Proteins co-purifying with HA-tagged chloroplast ribosomes versus untagged control in Chlamydomonas reinhardtii after 3 h at 40 °C [1-248 of 497]

Chloroplast ribosomes were affinity-purified from Chlamydomonas reinhardtii cells whose chloroplast-encoded ribosomal protein uL5c carries a triple HA tag. The cells had been held at 40 °C for 3 hours, long enough to begin acclimating to the heat, and were crosslinked with formaldehyde before lysis. An equally treated untagged strain marks the background of proteins that stick to the anti-HA beads without the tag.

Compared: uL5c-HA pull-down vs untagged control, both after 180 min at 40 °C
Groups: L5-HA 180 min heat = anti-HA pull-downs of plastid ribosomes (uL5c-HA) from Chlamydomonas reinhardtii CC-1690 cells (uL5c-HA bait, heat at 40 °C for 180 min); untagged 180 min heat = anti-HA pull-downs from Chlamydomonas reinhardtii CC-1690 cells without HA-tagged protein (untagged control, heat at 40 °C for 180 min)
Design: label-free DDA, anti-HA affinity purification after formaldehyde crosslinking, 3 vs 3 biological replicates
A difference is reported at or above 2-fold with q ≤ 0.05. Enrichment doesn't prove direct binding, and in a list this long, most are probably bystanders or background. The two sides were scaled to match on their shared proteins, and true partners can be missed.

Of 1536 proteins compared, 497 were enriched.

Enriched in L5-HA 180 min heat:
CHLRE_14g616600v5 G domain-containing protein: 190x, 3/3 agree
CHLRE_12g528700v5 Uncharacterized protein: 180x, 3/3 agree
CHLRE_07g319300v5 Uncharacterized protein: 140x, 3/3 agree
CHLRE_09g401515v5 FAD-binding FR-type domain-containing protein: 100x, 3/3 agree
CHLRE_06g282000v5 starch synthase: 100x, 3/3 agree
CHLRE_01g020918v5 Peptidase M16C associated domain-containing protein: 99x, 3/3 agree
CHLRE_17g734548v5 pyruvate, phosphate dikinase: 91x, 3/3 agree
CHLRE_12g510800v5 Mg-protoporphyrin IX chelatase: 89x, 3/3 agree
CHLRE_14g627850v5 4-hydroxy-tetrahydrodipicolinate reductase: 87x, 3/3 agree
CHLRE_08g368900v5 Alanine--tRNA ligase: 83x, 3/3 agree
CHLRE_11g479750v5 signal-recognition-particle GTPase: 77x, 3/3 agree
CHLRE_10g440050v5 NAD-dependent epimerase/dehydratase domain-containing protein: 72x, 3/3 agree
CHLRE_14g611200v5 Uncharacterized protein: 72x, 3/3 agree
CHLRE_06g258733v5 2-isopropylmalate synthase: 72x, 3/3 agree
CHLRE_05g242000v5 Mg-protoporphyrin IX chelatase: 71x, 3/3 agree
CHLRE_17g720450v5 Uncharacterized protein: 71x, 3/3 agree
CHLRE_01g032650v5 Transaldolase: 69x, 3/3 agree
CHLRE_09g394473v5 CBM20 domain-containing protein: 65x, 3/3 agree
CHLRE_17g712300v5 Uncharacterized protein: 64x, 3/3 agree
Cre02.g087700.t1.2: 62x, 3/3 agree
Cre02.g085450.t1.2: 62x, 3/3 agree
CHLRE_01g047800v5 Uncharacterized protein: 61x, 3/3 agree
CHLRE_06g284650v5 Tyrosine specific protein phosphatases domain-containing protein: 61x, 3/3 agree
CHLRE_07g341850v5 Translation initiation factor IF-2, chloroplastic: 58x, 3/3 agree
Cre07.g341600.t1.2: 56x, 3/3 agree
CHLRE_17g723250v5 Uncharacterized protein: 53x, 3/3 agree
CHLRE_01g055408v5 acetate--CoA ligase: 51x, 3/3 agree
CHLRE_12g510050v5 magnesium-protoporphyrin IX monomethyl ester (oxidative) cyclase: 51x, 3/3 agree
CHLRE_12g503550v5 2-C-methyl-D-erythritol 2,4-cyclodiphosphate synthase: 50x, 3/3 agree
Cre02.g073550.t1.2: 49x, 3/3 agree
CHLRE_02g079600v5 phenylalanine--tRNA ligase: 49x, 3/3 agree
Cre16.g656400.t1.2: 48x, 3/3 agree
CHLRE_16g691800v5 Flavodoxin-like domain-containing protein: 47x, 3/3 agree
CHLRE_12g517900v5 Protein translocase subunit SecA: 47x, 3/3 agree
CHLRE_02g098250v5 DUF2470 domain-containing protein: 47x, 3/3 agree
CHLRE_08g362450v5 Alpha-amylase: 47x, 3/3 agree
CHLRE_02g097900v5 Aspartate aminotransferase: 45x, 3/3 agree
CHLRE_10g458500v5 aspartate kinase: 45x, 3/3 agree
CHLRE_07g313700v5 glutamate--tRNA ligase: 45x, 3/3 agree
CHLRE_03g203850v5 sulfate adenylyltransferase: 44x, 3/3 agree
CHLRE_08g378850v5 ribose-phosphate diphosphokinase: 44x, 3/3 agree
CHLRE_11g481500v5 Uncharacterized protein: 44x, 3/3 agree
CHLRE_17g727700v5 RNA helicase: 44x, 3/3 agree
CHLRE_16g692901v5 CobW C-terminal domain-containing protein: 41x, 3/3 agree
CHLRE_01g042800v5 Divinyl chlorophyllide a 8-vinyl-reductase, chloroplastic: 41x, 3/3 agree
Cre12.g509650.t1.2: 39x, 3/3 agree
CHLRE_04g215150v5 Starch synthase, chloroplastic/amyloplastic: 39x, 3/3 agree
CHLRE_14g630847v5 Uncharacterized protein: 38x, 3/3 agree
CHLRE_12g546050v5 1-deoxy-D-xylulose-5-phosphate reductoisomerase: 38x, 3/3 agree
CHLRE_13g592200v5 glutamate synthase (NADH): 38x, 3/3 agree
ERY2 Large ribosomal subunit protein uL22c: 38x, 3/3 agree
CHLRE_14g617400v5 SHSP domain-containing protein: 37x, 3/3 agree
Cre12.g507650.t2.1: 37x, 3/3 agree
PETs Polyprotein of EF-Ts, chloroplastic: 36x, 3/3 agree
CHLRE_03g144627v5 plant cystathionine gamma-synthase: 36x, 3/3 agree
CHLRE_09g409100v5 Uroporphyrinogen-III synthase: 35x, 3/3 agree
CHLRE_01g012150v5 peptidylprolyl isomerase: 35x, 3/3 agree
CHLRE_18g749447v5 ACT domain-containing protein: 34x, 3/3 agree
CHLRE_02g099850v5 Pyruvate dehydrogenase E1 component subunit alpha: 34x, 3/3 agree
CHLRE_07g314150v5 Zeta-carotene desaturase: 33x, 3/3 agree
CHLRE_02g108850v5 Large ribosomal subunit protein bL17c: 33x, 3/3 agree
CHLRE_06g308500v5 Carbamoyl phosphate synthase arginine-specific small chain: 32x, 3/3 agree
CHLRE_17g726750v5 Phospho-2-dehydro-3-deoxyheptonate aldolase: 32x, 3/3 agree
CHLRE_02g143000v5 Glycerol-3-phosphate acyltransferase, chloroplastic: 32x, 3/3 agree
CHLRE_07g344550v5 Phosphoglycerate dehydrogenase: 32x, 3/3 agree
CHLRE_06g278211v5 Uncharacterized protein: 32x, 3/3 agree
CHLRE_07g335400v5 ABC transporter domain-containing protein: 32x, 3/3 agree
CHLRE_14g617450v5 Uncharacterized protein: 31x, 3/3 agree
CHLRE_12g552200v5 Alpha-1,4 glucan phosphorylase: 31x, 3/3 agree
CHLRE_06g300800v5 Uncharacterized protein: 30x, 3/3 agree
CHLRE_06g264350v5 Uncharacterized protein: 30x, 3/3 agree
CHLRE_17g746997v5 alcohol dehydrogenase: 30x, 3/3 agree
Cre07.g356350.t1.1: 29x, 3/3 agree
Cre06.g252650.t1.2: 29x, 3/3 agree
CHLRE_16g677450v5 glucose-6-phosphate 1-epimerase: 29x, 3/3 agree
CHLRE_01g025250v5 riboflavin kinase: 29x, 3/3 agree
CHLRE_10g422300v5 thioredoxin-dependent peroxiredoxin: 28x, 3/3 agree
CHLRE_11g479500v5 Large ribosomal subunit protein uL4c: 28x, 3/3 agree
Cre-1.g2717054.t1.p1: 28x, 3/3 agree
CHLRE_01g052100v5 Large ribosomal subunit protein uL18c: 28x, 3/3 agree
Cre12.g483700.t2.1: 27x, 3/3 agree
CHLRE_03g156050v5 Ribosome-recycling factor, chloroplastic: 26x, 3/3 agree
CHLRE_05g246800v5 GUN4-like domain-containing protein: 26x, 3/3 agree
Cre04.g229300.t1.1: 25x, 3/3 agree
Cre10.g435800.t1.2: 25x, 3/3 agree
CHLRE_12g490350v5 4-hydroxy-3-methylbut-2-en-1-yl diphosphate synthase (ferredoxin), chloroplastic: 25x, 3/3 agree
Cre-1.g2717058.t1.p1: 25x, 3/3 agree
CHLRE_02g076250v5 Elongation factor G, chloroplastic: 25x, 3/3 agree
CHLRE_12g531900v5 Flavodoxin-like domain-containing protein: 24x, 3/3 agree
CHLRE_08g372950v5 4-hydroxy-3-methylbut-2-enyl diphosphate reductase: 24x, 3/3 agree
CHLRE_06g255100v5 Uncharacterized protein: 24x, 3/3 agree
CHLRE_02g142206v5 Uncharacterized protein: 24x, 3/3 agree
CHLRE_10g423650v5 Large ribosomal subunit protein uL11c: 24x, 3/3 agree
CHLRE_17g741450v5 Uncharacterized protein: 24x, 3/3 agree
CHLRE_12g498500v5 PDZ domain-containing protein: 24x, 3/3 agree
CHLRE_01g004450v5 Uncharacterized protein: 24x, 3/3 agree
CHLRE_10g434750v5 Acetohydroxy-acid reductoisomerase: 23x, 3/3 agree
CHLRE_16g673729v5 Uncharacterized protein: 23x, 3/3 agree
CHLRE_10g451900v5 threonine synthase: 23x, 3/3 agree
CHLRE_09g386758v5 Acetolactate synthase: 23x, 3/3 agree
Cre-1.g2717055.t1.p1: 23x, 3/3 agree
CHLRE_17g734450v5 Uncharacterized protein: 23x, 3/3 agree
CHLRE_16g652550v5 KOW domain-containing protein: 22x, 3/3 agree
CHLRE_07g331550v5 Phosphoserine aminotransferase: 22x, 3/3 agree
CHLRE_13g573250v5 Uncharacterized protein: 22x, 3/3 agree
CHLRE_01g049000v5 4a-hydroxytetrahydrobiopterin dehydratase: 22x, 3/3 agree
CHLRE_08g364800v5 phosphoribosylformylglycinamidine synthase: 22x, 3/3 agree
CHLRE_01g004500v5 Aconitase/3-isopropylmalate dehydratase large subunit alpha/beta/alpha domain-containing protein: 21x, 3/3 agree
FAP Fatty acid photodecarboxylase, chloroplastic: 21x, 3/3 agree
CHLRE_01g037850v5 Lipoyl-binding domain-containing protein: 21x, 3/3 agree
CHLRE_06g299000v5 Uncharacterized protein: 21x, 3/3 agree
CHLRE_09g415950v5 Large ribosomal subunit protein uL6 alpha-beta domain-containing protein: 20x, 3/3 agree
CHLRE_10g462950v5 Uncharacterized protein: 20x, 3/3 agree
Cre03.g188250.t1.2: 20x, 3/3 agree
CHLRE_11g467773v5 Uncharacterized protein: 20x, 3/3 agree
Cre-1.g2717059.t1.p1: 20x, 3/3 agree
CHLRE_06g261800v5 Uncharacterized protein: 20x, 3/3 agree
CHLRE_15g635650v5 SAP domain-containing protein: 20x, 3/3 agree
CHLRE_06g306300v5 Mg-protoporphyrin IX chelatase: 19x, 3/3 agree
CHLRE_17g701700v5 Uncharacterized protein: 19x, 3/3 agree
CHLRE_02g090850v5 Clp R domain-containing protein: 19x, 3/3 agree
CHLRE_01g000350v5 FAD-binding FR-type domain-containing protein: 19x, 3/3 agree
CHLRE_01g014350v5 Glutaredoxin-dependent peroxiredoxin: 19x, 3/3 agree
CHLRE_12g556050v5 Large ribosomal subunit protein bL9c: 19x, 3/3 agree

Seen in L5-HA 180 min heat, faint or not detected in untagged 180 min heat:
CHLRE_10g421200v5 Uncharacterized protein: 3/3 replicates
CHLRE_05g235550v5 Uncharacterized protein: 3/3 replicates
CHLRE_14g624201v5 Thioredoxin domain-containing protein: 3/3 replicates
CHLRE_15g644051v5 MoxR domain-containing protein: 3/3 replicates
CHLRE_48g761147v5 Uncharacterized protein: 3/3 replicates
CHLRE_02g118600v5 Uncharacterized protein: 3/3 replicates
CHLRE_13g602350v5 indole-3-glycerol-phosphate synthase: 3/3 replicates
CHLRE_06g261500v5 GST N-terminal domain-containing protein: 3/3 replicates
CHLRE_14g627150v5 NFACT RNA-binding domain-containing protein: 3/3 replicates
Cre07.g334800.t2.1: 3/3 replicates
CHLRE_17g698850v5 Glycosyl hydrolase family 13 catalytic domain-containing protein: 3/3 replicates
CHLRE_03g172850v5 Cysteine synthase: 3/3 replicates
CHLRE_08g381450v5 Uncharacterized protein: 3/3 replicates
CHLRE_07g349300v5 Uncharacterized protein: 3/3 replicates
CHLRE_04g217932v5 50S ribosomal protein L35: 3/3 replicates
CHLRE_10g436650v5 Uncharacterized protein: 3/3 replicates
CHLRE_13g566150v5 rRNA methyltransferase 1, mitochondrial: 3/3 replicates
CHLRE_07g320900v5 Phytanoyl-CoA dioxygenase: 3/3 replicates
CHLRE_02g103400v5 Uncharacterized protein: 3/3 replicates
CHLRE_08g368950v5 3-dehydroquinate synthase, chloroplastic: 3/3 replicates
CHLRE_03g155001v5 isoamylase: 3/3 replicates
CHLRE_03g181250v5 NAD(P)-binding domain-containing protein: 3/3 replicates
CHLRE_06g287050v5 Uncharacterized protein: 3/3 replicates
CHLRE_09g400627v5 Coenzyme Q-binding protein COQ10 START domain-containing protein: 3/3 replicates
CHLRE_14g620300v5 anthranilate synthase: 3/3 replicates
CHLRE_13g561850v5 Carbohydrate kinase PfkB domain-containing protein: 3/3 replicates
CHLRE_01g027150v5 Uncharacterized protein: 3/3 replicates
CHLRE_02g142186v5 Uncharacterized protein: 3/3 replicates
CHLRE_02g073700v5 Uroporphyrinogen decarboxylase: 3/3 replicates
CHLRE_09g394510v5 CBM20 domain-containing protein: 3/3 replicates
CHLRE_12g527000v5 Uncharacterized protein: 3/3 replicates
CHLRE_06g278148v5 2-hydroxy-3-oxopropionate reductase: 3/3 replicates
CHLRE_09g400550v5 Uncharacterized protein: 3/3 replicates
CHLRE_02g109050v5 RAP domain-containing protein: 3/3 replicates
CHLRE_01g006150v5 Tr-type G domain-containing protein: 3/3 replicates
CHLRE_11g468050v5 Uncharacterized protein: 3/3 replicates
CHLRE_12g487100v5 methionine--tRNA ligase: 3/3 replicates
CHLRE_03g156500v5 Uncharacterized protein: 3/3 replicates
CHLRE_07g334250v5 SET domain-containing protein: 3/3 replicates
CHLRE_12g524500v5 Rubisco LSMT substrate-binding domain-containing protein: 3/3 replicates
CHLRE_14g632000v5 GrpE protein homolog: 3/3 replicates
CHLRE_12g555951v5 CMP/dCMP-type deaminase domain-containing protein: 3/3 replicates
CHLRE_07g315400v5 Uncharacterized protein: 3/3 replicates
CHLRE_06g265100v5 ABC transporter domain-containing protein: 3/3 replicates
CHLRE_13g576650v5 Phosphoribosyl-AMP cyclohydrolase domain-containing protein: 3/3 replicates
CHLRE_17g718950v5 Ribulose bisphosphate carboxylase/oxygenase activase, chloroplastic: 3/3 replicates
CHLRE_13g581900v5 SET domain-containing protein: 3/3 replicates
Cre12.g522950.t1.2: 3/3 replicates
Cre03.g156600.t1.2: 3/3 replicates
CHLRE_04g216950v5 beta-ketoacyl-[acyl-carrier-protein] synthase III: 3/3 replicates
CHLRE_06g262900v5 Phosphofructokinase domain-containing protein: 3/3 replicates
CHLRE_12g513750v5 Glutaredoxin domain-containing protein: 3/3 replicates
CHLRE_09g393900v5 GTP cyclohydrolase II: 3/3 replicates
CHLRE_11g481115v5 C2H2-type domain-containing protein: 3/3 replicates
CHLRE_16g659850v5 Uncharacterized protein: 3/3 replicates
CHLRE_13g606050v5 Tyrosine--tRNA ligase: 3/3 replicates
CHLRE_09g407900v5 S-adenosylmethionine-dependent methyltransferase domain-containing protein: 3/3 replicates
CHLRE_08g367350v5 SET domain-containing protein: 3/3 replicates
CHLRE_07g350400v5 Peptidyl-prolyl cis-trans isomerase: 3/3 replicates
CHLRE_01g049132v5 ADP-ribosyl cyclase/cyclic ADP-ribose hydrolase: 3/3 replicates
CHLRE_03g166650v5 ATP-dependent RNA helicase: 3/3 replicates
CHLRE_03g151000v5 Uncharacterized protein: 3/3 replicates
CHLRE_08g379950v5 Fe2OG dioxygenase domain-containing protein: 3/3 replicates
CHLRE_06g271850v5 ABC transporter domain-containing protein: 3/3 replicates
Cre02.g095092.t1.1: 3/3 replicates
CHLRE_05g238322v5 tryptophan--tRNA ligase: 3/3 replicates
CHLRE_07g324550v5 Putative D-lactate dehydrogenase: 3/3 replicates
CHLRE_14g620350v5 3,4-dihydroxy-2-butanone-4-phosphate synthase: 3/3 replicates
CHLRE_06g273750v5 ABC transporter domain-containing protein: 3/3 replicates
CHLRE_08g363874v5 Alpha-glucan water dikinase phosphohistidine-like domain-containing protein: 3/3 replicates
CHLRE_01g069472v5 cysteine--tRNA ligase: 3/3 replicates
CHLRE_12g520200v5 CREG-like beta-barrel domain-containing protein: 3/3 replicates
CHLRE_17g744997v5 Uncharacterized protein: 3/3 replicates
Cre08.g364650.t1.1: 3/3 replicates
CHLRE_06g278142v5 Uncharacterized protein: 3/3 replicates
CHLRE_01g045600v5 non-specific serine/threonine protein kinase: 3/3 replicates
CHLRE_02g100050v5 Prolyl 4-hydroxylase alpha subunit domain-containing protein: 3/3 replicates
CHLRE_12g500650v5 RNB domain-containing protein: 3/3 replicates
CHLRE_02g076300v5 Uroporphyrinogen decarboxylase: 3/3 replicates
CHLRE_01g043000v5 Radical SAM core domain-containing protein: 3/3 replicates
CHLRE_04g231418v5 Protein kinase domain-containing protein: 3/3 replicates
CHLRE_16g671950v5 GIY-YIG domain-containing protein: 3/3 replicates
CHLRE_13g570400v5 ARMET C-terminal domain-containing protein: 3/3 replicates
CHLRE_07g332300v5 Uncharacterized protein: 3/3 replicates
CHLRE_50g761447v5 SAM-dependent MTase RsmB/NOP-type domain-containing protein: 3/3 replicates
CHLRE_15g639650v5 RAP domain-containing protein: 3/3 replicates
CHLRE_14g630301v5 CRM domain-containing protein: 3/3 replicates
CHLRE_16g658450v5 GTPase Der: 3/3 replicates
CHLRE_16g676850v5 AAA+ ATPase domain-containing protein: 3/3 replicates
CHLRE_16g656300v5 Dihydrodipicolinate reductase N-terminal domain-containing protein: 3/3 replicates
CHLRE_12g503800v5 SET domain-containing protein: 3/3 replicates
Cre03.g183850.t1.2: 3/3 replicates
CHLRE_06g273050v5 Uncharacterized protein: 3/3 replicates
CHLRE_06g278117v5 Haloacid dehalogenase: 3/3 replicates
CHLRE_03g206929v5 Peptidase M50 domain-containing protein: 3/3 replicates
CHLRE_10g450500v5 CBM20 domain-containing protein: 3/3 replicates
CHLRE_06g269650v5 CBM20 domain-containing protein: 3/3 replicates
CHLRE_03g202100v5 Uncharacterized protein: 3/3 replicates
CHLRE_17g739550v5 Uncharacterized protein: 3/3 replicates
CHLRE_07g313450v5 Uncharacterized protein: 3/3 replicates
CHLRE_14g608800v5 Chlorophyll b reductase: 3/3 replicates
CHLRE_05g248600v5 HMA domain-containing protein: 3/3 replicates
CHLRE_12g560550v5 Methionyl-tRNA formyltransferase, mitochondrial: 3/3 replicates
CHLRE_06g301650v5 Uncharacterized protein: 3/3 replicates
CHLRE_12g519050v5 ABM domain-containing protein: 3/3 replicates
CHLRE_03g207713v5 isoamylase: 3/3 replicates
CLPT4 ATP-dependent Clp protease ATP-binding subunit CLPT4, chloroplastic: 3/3 replicates
CHLRE_17g710800v5 NIF system FeS cluster assembly NifU C-terminal domain-containing protein: 3/3 replicates
CHLRE_08g365632v5 PPM-type phosphatase domain-containing protein: 3/3 replicates
CHLRE_10g428678v5 tRNA uridine 5-carboxymethylaminomethyl modification enzyme C-terminal subdomain domain-containing protein: 3/3 replicates
CHLRE_03g149150v5 Uncharacterized protein: 3/3 replicates
CHLRE_10g426500v5 Uncharacterized protein: 3/3 replicates
CHLRE_16g658526v5 Uncharacterized protein: 3/3 replicates
CHLRE_08g385500v5 Alpha-amylase: 3/3 replicates
CHLRE_16g684250v5 Uncharacterized protein: 3/3 replicates
CHLRE_09g403145v5 Uncharacterized protein: 3/3 replicates
CHLRE_08g384750v5 Alpha-amylase: 3/3 replicates
CHLRE_12g519000v5 phosphoribosylanthranilate isomerase: 3/3 replicates
CHLRE_09g394621v5 CBM20 domain-containing protein: 3/3 replicates
CHLRE_09g394700v5 SAP domain-containing protein: 3/3 replicates
CHLRE_01g014800v5 DNA mismatch repair proteins mutS family domain-containing protein: 3/3 replicates
CHLRE_06g288800v5 Uncharacterized protein: 3/3 replicates
CHLRE_12g514600v5 Uncharacterized protein: 3/3 replicates
CHLRE_01g045640v5 Carbohydrate kinase PfkB domain-containing protein: 3/3 replicates

Chlorophyll biosynthesis enzymes stand out among the enriched proteins: two Mg-protoporphyrin IX chelatase subunits and the Mg-protoporphyrin IX monomethyl ester cyclase. Translation and targeting factors (IF-2, a signal-recognition-particle GTPase, uL3c) and Clp protease proteolytic subunits are also enriched. Crosslinking can capture indirect partners, so enrichment does not prove direct ribosome binding.